== Escherichia coli ybjT Putative NAD(P)-binding protein YbjT [P75822] ==

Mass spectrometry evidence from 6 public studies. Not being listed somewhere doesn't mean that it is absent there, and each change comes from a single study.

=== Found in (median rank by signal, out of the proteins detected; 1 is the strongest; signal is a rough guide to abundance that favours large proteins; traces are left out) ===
• cultured cells: no. 1700 of 2700 (3 studies, 1200 to 2000)
• cultured cells (Escherichia coli with Escherichia virus T7): no. 1700 of 2700 (1 study)

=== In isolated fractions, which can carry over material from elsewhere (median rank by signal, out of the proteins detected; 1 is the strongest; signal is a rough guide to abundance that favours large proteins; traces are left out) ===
• cultured cells, protein aggregates: no. 480 of 2400 (1 study)

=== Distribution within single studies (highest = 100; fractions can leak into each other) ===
• fractions of cultured cells: membrane vesicles, gradient fraction 4 100, membrane vesicles, gradient fraction 3 85, membrane vesicles, gradient fraction 5 84, membrane vesicles, gradient fraction 6 59, down to membrane vesicles 27

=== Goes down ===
• aerobic vs anaerobic growth, wild type [Escherichia coli K-12 MG1655 cells grown in MOPS glucose minimal medium]: 1.9x (n=3)
• hfq deletion vs wild type [Escherichia coli K-12 MG1655 cells grown in Gutnick minimal medium and nitrogen-starved for 24 h]: 1.4x (n=3)